# Escherichia coli Outer membrane protein Slp (slp)

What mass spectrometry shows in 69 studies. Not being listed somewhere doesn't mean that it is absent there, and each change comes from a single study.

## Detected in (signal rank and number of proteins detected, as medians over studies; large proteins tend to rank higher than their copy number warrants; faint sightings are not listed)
- cultured cells (Escherichia coli with Escherichia phage hildybeyeler) — rank 31 of 2400 (1 study)
- cultured cells (Escherichia coli with Eggerthella lenta) — rank 110 of 1300 (1 study)
- adhered cells — rank 140 of 1000 (1 study)
- cultured cells — rank 400 of 1800 (51 studies, middle half 200 to 560)
- biofilm — rank 550 of 2100 (2 studies, 460 to 640)
- cultured cells (Escherichia coli with Escherichia virus T7) — rank 1900 of 2700 (1 study)

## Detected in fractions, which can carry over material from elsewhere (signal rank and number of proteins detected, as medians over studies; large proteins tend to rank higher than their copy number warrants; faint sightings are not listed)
- cultured cells, insoluble fraction — rank 49 of 1900 (3 studies, 29 to 500)
- cultured cells, outer membrane vesicles — rank 19 of 210 (1 study)
- cultured cells, extracellular vesicles — rank 41 of 660 (2 studies, 26 to 56)
- cultured cells, Tris/SDS-soluble fraction — rank 69 of 650 (1 study)
- cultured cells, Tris/Triton X-100-soluble fraction — rank 83 of 820 (1 study)
- cultured cells, biomineralized gold nanoparticles — rank 61 of 230 (1 study)
- cultured cells, outer membrane — rank 97 of 400 (1 study)
- cultured cells, membrane vesicles, gradient fraction 10 — rank 180 of 1100 (1 study)
- cultured cells, membrane vesicles — rank 220 of 1500 (1 study)
- cultured cells, protein aggregates — rank 280 of 2400 (1 study)
- cultured cells, 50S ribosomal particles — rank 180 of 860 (1 study)
- cultured cells, membrane vesicles, gradient fraction 8 — rank 300 of 2000 (1 study)
- cultured cells, membranes — rank 280 of 1600 (2 studies, 34 to 530)
- cultured cells, 40S particles — rank 260 of 1000 (1 study)
- cultured cells, membrane vesicles, gradient fraction 11 — rank 370 of 1900 (1 study)
- cultured cells, membrane vesicles, gradient fraction 7 — rank 390 of 2000 (1 study)
- cultured cells, membrane vesicles, gradient fraction 6 — rank 490 of 2000 (1 study)

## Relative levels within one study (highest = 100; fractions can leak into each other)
- fractions of cultured cells: membrane vesicles 100, membrane vesicles, gradient fraction 8 94, membrane vesicles, gradient fraction 10 93, membrane vesicles, gradient fraction 7 69, down to membrane vesicles, gradient fraction 2 10
- fractions of cultured cells: Tris/Triton X-100-soluble fraction 100, Tris/SDS-soluble fraction 79, Tris-soluble fraction 1

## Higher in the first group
- Escherichia coli cells; pta mutant vs wild type: 2.1× (n=3)
- uropathogenic Escherichia coli CFT073 cells grown in MOPS glucose minimal medium; fur deletion vs wild type, anaerobic growth: 1.9× (n=3)
- Escherichia coli K-12 DH5α cells grown in M9LB medium; early stationary phase vs exponential phase: 4.3× (n=3)
- OOPS interphase (protein-RNA adducts) from UV-cross-linked Escherichia coli K-12 DH5α cells grown in M9LB medium; early stationary phase vs exponential phase: 1.6× (n=3)
- Escherichia coli K-12 MG1655 cells grown in Gutnick minimal medium and nitrogen-starved for 24 h; sdsR deletion vs wild type: 1.5× (n=3)
- Escherichia coli ATCC 25922 grown to early stationary phase in Mueller-Hinton broth; nitroxoline-resistant mutant M1 vs wild type: 2.4× (n=4)
- Escherichia coli K-12 MG1655 cultures; 5x rnpA49 amplification vs rnpA49 parent, both at 30 C: 1.7× (n=2)
- Escherichia coli K-12 MG1655 cultures; 5x rnpA49 amplification vs rnpA49 parent, both at 40 C: 1.5× (n=2)
- Escherichia coli BW25113 cells grown in M9 minimal medium; argR deletion vs wild type, both in glucose: 2.1× (n=3)
- Escherichia coli BW25113 cells grown in M9 minimal medium; argR deletion vs wild type, both in glucose plus L-arginine: 6× (n=3)
- Escherichia coli BW25113 cells grown in M9 minimal medium; glucose plus casamino acids vs glucose only, wild type: 3.5× (n=3)
- Escherichia coli BW25113 cells grown in M9 minimal medium; glucose plus casamino acids vs glucose only, argR deletion: 3.3× (n=3)
- Escherichia coli cells grown in M9 minimal medium; strain LY177 vs strain BW25113, both in glucose: 3× (n=3)
- engineered E. coli strain MX203 cultures; 0.5 mM IPTG vs no IPTG, phaB plasmid: 1.5× (n=3)

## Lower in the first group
- Escherichia coli K-12 MG1655 cells; L31 deletion vs wild type: 1.9× (n=3)
- Escherichia coli BW25113 cultures carrying the pMW118 vector; ssrA deletion vs wild type, both with pMW118 vector: 1.6× (n=3)
- Escherichia coli MG1655 cultures; CP4-57 prophage deletion vs wild type, mid-log in LB: 1.9× (n=3)
- Escherichia coli MG1655 cultures; ssrA deletion vs wild type, mid-log in LB: 1.7× (n=3)
- Escherichia coli K-12 cells; editing-deficient IleRS vs wild-type IleRS, both with clpB deletion and no added amino acid: 1.9× (n=4)
- Escherichia coli K-12 cells; editing-deficient IleRS vs wild-type IleRS, both with clpB deletion and valine added: 8× (n=4)
- Escherichia coli K-12 cells; editing-deficient IleRS vs wild-type IleRS, both with clpB deletion and norvaline added: 8.6× (n=4)
- Escherichia coli K-12 cells; valine added vs no addition, editing-deficient IleRS with clpB deletion: 3.3× (n=4); this study has 3 more such comparisons
- uropathogenic Escherichia coli CFT073 cells grown in MOPS glucose minimal medium; aerobic vs anaerobic growth, wild type: 1.7× (n=3)
- Escherichia coli K-12 MG1655 cells grown in MOPS glucose minimal medium; aerobic vs anaerobic growth, wild type: 2.9× (n=3)
- Escherichia coli K-12 cells growing in LB; 90 min outgrowth vs stationary phase (0 min): 5.7× (n=2)
- extraintestinal pathogenic Escherichia coli strain UTI89 grown in LB to mid-log phase; miaA deletion vs wild type: 13× (n=3)
- Escherichia coli MG1655 cultures grown to mid-log phase; rpoB H526Y mutant vs wild type: 2.7× (n=3)
- Escherichia coli K-12 MG1655 cells grown in Gutnick minimal medium and nitrogen-starved for 24 h; hfq deletion vs wild type: 18× (n=3)
- Escherichia coli BW25113 cells grown anaerobically in LB with nitrate; mnmA deletion vs wild type: 13× (n=3)
- Escherichia coli K-12 MG1655 cultures in minimal medium; 0.95 mM glyphosate from start (chronic) vs vehicle control: 2.1× (n=3)
- Escherichia coli K-12 MG1655 cultures in minimal medium; 0.95 mM glyphosate added at 4 h (acute) vs vehicle control: 1.6× (n=3)
- Escherichia coli ATCC 25922 cells grown in LB to early stationary phase; corramycin (0.125x MIC) vs DMSO: 3.5× (n=4)
- engineered formatotrophic Escherichia coli K4 strains carrying the mevalonate pathway plasmid; K4M* strain vs K4e parental strain, during mevalonate production: 2.8× (n=4)
- engineered formatotrophic Escherichia coli K4 strains carrying the mevalonate pathway plasmid; evolved K4Me1 vs K4e parental strain, during mevalonate production: 24× (n=4)
- engineered formatotrophic Escherichia coli K4 strains carrying the mevalonate pathway plasmid; evolved K4Me2 vs K4e parental strain, during mevalonate production: 7.3× (n=4)
- engineered formatotrophic Escherichia coli K4 strains; K4M* strain vs K4e parental strain: 4.1× (n=3); this study has 2 more such comparisons

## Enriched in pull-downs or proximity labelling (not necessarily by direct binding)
- anti-FLAG pull-downs of peptidisc-reconstituted membrane proteome from Escherichia coli K-12 cells; PpiD-SPA pull-down vs control pull-down: 4.6× (n=6)
- pull-downs from Escherichia coli MG1655 lysate with immobilized DXPS-ABP 1 adducts; DXPS-ABP 1 adduct pull-down vs biotin control: 2.3× (n=3, technical repeats)

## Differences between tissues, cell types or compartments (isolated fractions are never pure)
- Escherichia coli K-12 MG1655 cells grown in LB to early stationary phase; Tris/Triton X-100-soluble fraction vs Tris-soluble fraction: 110× higher (n=3)
- Escherichia coli K-12 MG1655 cells grown in LB to early stationary phase; Tris/SDS-soluble fraction vs Tris-soluble fraction: 57× higher (n=3)
- Escherichia coli cultured cells; outer membrane vesicles vs parent whole bacteria: 18× higher (n=3)